**Glycine max LOC100803116 (DJ-1/PfpI domain-containing protein)**

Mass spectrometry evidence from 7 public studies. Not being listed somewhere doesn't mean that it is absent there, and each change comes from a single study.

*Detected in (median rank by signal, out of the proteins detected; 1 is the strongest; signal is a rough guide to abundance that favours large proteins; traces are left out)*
* alternative protein food [#490 of 4300 (1 study)]
* root [#610 of 5500 (1 study)]
* tofu [#370 of 1300 (1 study)]
* seed [#770 of 3500 (1 study)]
* miso (microbial community with Glycine max) [#450 of 1200 (1 study)]
* radicle [#750 of 3100 (1 study)]
* leaf [#1200 of 4500 (2 studies, 930 to 1600)]